**COP9 signalosome complex subunit 4 (Os03g0197400), Oryza sativa**

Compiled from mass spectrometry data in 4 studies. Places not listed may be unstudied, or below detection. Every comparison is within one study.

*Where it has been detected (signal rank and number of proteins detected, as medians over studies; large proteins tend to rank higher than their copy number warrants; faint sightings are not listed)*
- seedling — #1600 of 4200 (1 study)
- seed — #2600 of 6000 (1 study)
- leaf — #4400 of 7800 (3 studies, 2300 to 6500)

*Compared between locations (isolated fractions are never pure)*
- seed vs leaf [Oryza sativa]: 1.8x higher (n=3)